**PBANKA_1115300 (glideosome-associated protein 40, putative), Plasmodium berghei**

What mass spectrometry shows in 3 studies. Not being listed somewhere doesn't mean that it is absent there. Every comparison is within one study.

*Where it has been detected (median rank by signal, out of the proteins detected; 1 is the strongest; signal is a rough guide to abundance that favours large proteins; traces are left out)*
schizonts; rank 170 of 1800 (1 study)
zygotes; rank 520 of 1200 (1 study)
salivary gland (Anopheles gambiae with Plasmodium berghei); rank 1400 of 3000 (1 study)

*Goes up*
Plasmodium berghei infection vs uninfected [salivary glands of adult female Anopheles gambiae mosquitoes]: quantified only in P. berghei infected (n=3)